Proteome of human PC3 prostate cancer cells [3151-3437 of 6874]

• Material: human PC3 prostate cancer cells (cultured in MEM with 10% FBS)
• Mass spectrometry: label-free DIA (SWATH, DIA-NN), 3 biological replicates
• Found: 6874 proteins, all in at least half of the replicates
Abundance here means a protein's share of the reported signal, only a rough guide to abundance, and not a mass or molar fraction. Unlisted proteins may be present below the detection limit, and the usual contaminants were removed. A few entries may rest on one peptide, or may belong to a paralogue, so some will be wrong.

| Rank | Gene name | Abundance (ppm) |
| --- | --- | --- |
| 3151 | HACL1 | 39 |
| 3152 | NAT14 | 39 |
| 3153 | NUBPL | 39 |
| 3154 | NEU1 | 39 |
| 3155 | TUSC2 | 39 |
| 3156 | SUOX | 39 |
| 3157 | CTSH | 39 |
| 3158 | ANTXR2 | 39 |
| 3159 | UBTF | 39 |
| 3160 | ANKMY2 | 39 |
| 3161 | METTL2B | 39 |
| 3162 | PAK1IP1 | 39 |
| 3163 | RPL36A | 39 |
| 3164 | PIK3C2A | 39 |
| 3165 | MYO18A | 38 |
| 3166 | HBS1L | 38 |
| 3167 | IQGAP2 | 38 |
| 3168 | DDX52 | 38 |
| 3169 | BRAT1 | 38 |
| 3170 | PECR | 38 |
| 3171 | LAMB1 | 38 |
| 3172 | DDRGK1 | 38 |
| 3173 | CHD8 | 38 |
| 3174 | NT5C | 38 |
| 3175 | NAXD | 38 |
| 3176 | MRPL48 | 38 |
| 3177 | TP53BP2 | 38 |
| 3178 | WDR43 | 38 |
| 3179 | PIGS | 38 |
| 3180 | GRK2 | 38 |
| 3181 | EIF1AD | 38 |
| 3182 | CWF19L2 | 38 |
| 3183 | SUN2 | 38 |
| 3184 | MKI67 | 38 |
| 3185 | NDUFB11 | 38 |
| 3186 | CPPED1 | 38 |
| 3187 | SMPD4 | 38 |
| 3188 | NFKB1 | 38 |
| 3189 | TWSG1 | 38 |
| 3190 | SMTN | 38 |
| 3191 | TRIP10 | 38 |
| 3192 | RAB8B | 38 |
| 3193 | FOXK1 | 38 |
| 3194 | NANP | 38 |
| 3195 | NQO2 | 38 |
| 3196 | VCPIP1 | 38 |
| 3197 | RBFOX2 | 38 |
| 3198 | MSRB2 | 38 |
| 3199 | ARPP19 | 38 |
| 3200 | CUSTOS | 38 |
| 3201 | LSM14B | 38 |
| 3202 | SPATA20 | 38 |
| 3203 | ARMC8 | 38 |
| 3204 | LPIN1 | 38 |
| 3205 | PARP10 | 38 |
| 3206 | CDKN2AIP | 38 |
| 3207 | SRRM1 | 38 |
| 3208 | SLC25A19 | 38 |
| 3209 | EXOSC2 | 38 |
| 3210 | ARHGAP5 | 38 |
| 3211 | NELFB | 38 |
| 3212 | UCK2 | 38 |
| 3213 | PDS5B | 38 |
| 3214 | RNF181 | 38 |
| 3215 | MEPCE | 37 |
| 3216 | RASA1 | 37 |
| 3217 | SHMT1 | 37 |
| 3218 | APLP2 | 37 |
| 3219 | NDUFA3 | 37 |
| 3220 | TFIP11 | 37 |
| 3221 | QNG1 | 37 |
| 3222 | ASF1A | 37 |
| 3223 | VPS41 | 37 |
| 3224 | NPM3 | 37 |
| 3225 | TCEA1 | 37 |
| 3226 | CIT | 37 |
| 3227 | Mgu | 37 |
| 3228 | CLPX | 37 |
| 3229 | SENP3 | 37 |
| 3230 | EGFR | 37 |
| 3231 | FBLIM1 | 37 |
| 3232 | MCEE | 37 |
| 3233 | ARAP1 | 37 |
| 3234 | FAM120C | 37 |
| 3235 | DNAH11 | 37 |
| 3236 | FYCO1 | 37 |
| 3237 | MRPL2 | 37 |
| 3238 | MKRN2 | 37 |
| 3239 | EXOSC10 | 37 |
| 3240 | COG6 | 37 |
| 3241 | ZNF320 | 37 |
| 3242 | UPF2 | 37 |
| 3243 | AVL9 | 37 |
| 3244 | EIF2AK4 | 37 |
| 3245 | NFIX | 37 |
| 3246 | RABGAP1 | 37 |
| 3247 | DNTTIP1 | 37 |
| 3248 | EXOSC6 | 37 |
| 3249 | GOLGA7 | 37 |
| 3250 | SH3GLB1 | 37 |
| 3251 | PRKCA | 37 |
| 3252 | HS1BP3 | 37 |
| 3253 | THOC7 | 37 |
| 3254 | YIPF6 | 37 |
| 3255 | FOCAD | 37 |
| 3256 | COG2 | 37 |
| 3257 | BET1L | 37 |
| 3258 | CCNY | 37 |
| 3259 | TOE1 | 37 |
| 3260 | UNG | 37 |
| 3261 | RPF2 | 37 |
| 3262 | ANXA10 | 37 |
| 3263 | ABCD1 | 37 |
| 3264 | ZNF622 | 37 |
| 3265 | RUFY2 | 37 |
| 3266 | TMA16 | 37 |
| 3267 | RGS10 | 37 |
| 3268 | GFM2 | 37 |
| 3269 | TVP23B | 37 |
| 3270 | DDX18 | 37 |
| 3271 | STX8 | 36 |
| 3272 | ZC3H11A | 36 |
| 3273 | CTH | 36 |
| 3274 | MRPL40 | 36 |
| 3275 | LZTFL1 | 36 |
| 3276 | RWDD4 | 36 |
| 3277 | MCMBP | 36 |
| 3278 | SUN1 | 36 |
| 3279 | SLC35A2 | 36 |
| 3280 | METTL16 | 36 |
| 3281 | ATP5MC1/ATP5MC3/ATP5MC2 | 36 |
| 3282 | MTMR2 | 36 |
| 3283 | BCL10 | 36 |
| 3284 | YAE1 | 36 |
| 3285 | IMP3 | 36 |
| 3286 | YBX3 | 36 |
| 3287 | FKBP14 | 36 |
| 3288 | LAMB2 | 36 |
| 3289 | GIT1 | 36 |
| 3290 | SUPT4H1 | 36 |
| 3291 | DBR1 | 36 |
| 3292 | MRPL27 | 36 |
| 3293 | DHTKD1 | 36 |
| 3294 | IMPA2 | 36 |
| 3295 | SLC35E1 | 36 |
| 3296 | DAZAP1 | 36 |
| 3297 | SERF2 | 36 |
| 3298 | FGD4 | 36 |
| 3299 | PSIP1 | 36 |
| 3300 | AGO3 | 36 |
| 3301 | DDX60 | 36 |
| 3302 | MRPL22 | 36 |
| 3303 | TNS4 | 36 |
| 3304 | FTL | 36 |
| 3305 | TMEM106B | 36 |
| 3306 | FAM114A2 | 36 |
| 3307 | CLPTM1 | 36 |
| 3308 | COQ6 | 36 |
| 3309 | MRPL47 | 36 |
| 3310 | ARL8A | 36 |
| 3311 | TMEM263 | 36 |
| 3312 | RBP7 | 36 |
| 3313 | BECN1 | 36 |
| 3314 | PAPOLA | 36 |
| 3315 | NAA35 | 36 |
| 3316 | ELP2 | 36 |
| 3317 | KRAS | 36 |
| 3318 | AP1S2 | 36 |
| 3319 | MT-ND2 | 36 |
| 3320 | TTC4 | 36 |
| 3321 | PPFIBP1 | 36 |
| 3322 | FSTL1 | 36 |
| 3323 | HELZ2 | 36 |
| 3324 | SEC61G | 36 |
| 3325 | RAB27A | 36 |
| 3326 | ZPR1 | 36 |
| 3327 | ZC2HC1A | 36 |
| 3328 | PES1 | 36 |
| 3329 | NCK1 | 36 |
| 3330 | TLE3 | 36 |
| 3331 | MIEN1 | 36 |
| 3332 | ABHD12 | 36 |
| 3333 | TRMT1 | 36 |
| 3334 | NEBL | 36 |
| 3335 | ID1 | 36 |
| 3336 | USP8 | 35 |
| 3337 | ABR | 35 |
| 3338 | POLR3A | 35 |
| 3339 | TRIR | 35 |
| 3340 | FYTTD1 | 35 |
| 3341 | FNTB | 35 |
| 3342 | NCAPG2 | 35 |
| 3343 | TMEM209 | 35 |
| 3344 | APIP | 35 |
| 3345 | CDC42EP2 | 35 |
| 3346 | ENY2 | 35 |
| 3347 | GTF3C3 | 35 |
| 3348 | OXA1L | 35 |
| 3349 | WDR3 | 35 |
| 3350 | RAI14 | 35 |
| 3351 | LRRC57 | 35 |
| 3352 | GSDME | 35 |
| 3353 | ALG1 | 35 |
| 3354 | CPTP | 35 |
| 3355 | PARD3 | 35 |
| 3356 | BUB1B | 35 |
| 3357 | PSMG3 | 35 |
| 3358 | TOM1L1 | 35 |
| 3359 | C19orf53 | 35 |
| 3360 | POLR3C | 35 |
| 3361 | LSR | 35 |
| 3362 | CIP2A | 35 |
| 3363 | WDR47 | 35 |
| 3364 | MPV17L2 | 35 |
| 3365 | AGFG1 | 35 |
| 3366 | UBE2Q1 | 35 |
| 3367 | MMTAG2 | 35 |
| 3368 | DCAKD | 35 |
| 3369 | DNTTIP2 | 35 |
| 3370 | SAMD9 | 35 |
| 3371 | FHOD1 | 35 |
| 3372 | MAP7 | 35 |
| 3373 | PI4KA | 35 |
| 3374 | ZC3H7A | 35 |
| 3375 | UBA5 | 35 |
| 3376 | STXBP1 | 35 |
| 3377 | HSPA2 | 35 |
| 3378 | TRIP12 | 35 |
| 3379 | FNBP1L | 35 |
| 3380 | YLPM1 | 35 |
| 3381 | ZDHHC20 | 35 |
| 3382 | TSSC4 | 35 |
| 3383 | RACGAP1 | 35 |
| 3384 | ALG2 | 35 |
| 3385 | NRBF2 | 35 |
| 3386 | MRPL12 | 35 |
| 3387 | UBE2S | 35 |
| 3388 | RAD50 | 35 |
| 3389 | NUP62 | 35 |
| 3390 | LAMC2 | 34 |
| 3391 | PCYOX1L | 34 |
| 3392 | CTSL | 34 |
| 3393 | ITGA1 | 34 |
| 3394 | MED14 | 34 |
| 3395 | PAK4 | 34 |
| 3396 | CDC16 | 34 |
| 3397 | RAB3A | 34 |
| 3398 | COMMD10 | 34 |
| 3399 | PIK3C3 | 34 |
| 3400 | ASPSCR1 | 34 |
| 3401 | NUDT4 | 34 |
| 3402 | VWA8 | 34 |
| 3403 | GOPC | 34 |
| 3404 | RAB12 | 34 |
| 3405 | EXOSC9 | 34 |
| 3406 | CNPY4 | 34 |
| 3407 | BOP1 | 34 |
| 3408 | SDF2L1 | 34 |
| 3409 | FAM83H | 34 |
| 3410 | SNAP29 | 34 |
| 3411 | MYD88 | 34 |
| 3412 | CEP97 | 34 |
| 3413 | SAP30BP | 34 |
| 3414 | CTBP1 | 34 |
| 3415 | ADAM15 | 34 |
| 3416 | USE1 | 34 |
| 3417 | CROT | 34 |
| 3418 | PUM3 | 34 |
| 3419 | ZMIZ2 | 34 |
| 3420 | DLG3 | 34 |
| 3421 | ANKZF1 | 34 |
| 3422 | IFIT2 | 34 |
| 3423 | PTP4A1 | 34 |
| 3424 | CGGBP1 | 34 |
| 3425 | TEAD1 | 34 |
| 3426 | ABHD16A | 34 |
| 3427 | PPP4R3A | 34 |
| 3428 | CHMP7 | 34 |
| 3429 | TBCEL | 34 |
| 3430 | PRPF38A | 34 |
| 3431 | ORMDL3 | 34 |
| 3432 | USP47 | 34 |
| 3433 | CDKN2C | 34 |
| 3434 | TBXAS1 | 34 |
| 3435 | TACC2 | 34 |
| 3436 | FAR1 | 34 |
| 3437 | GALNT3 | 34 |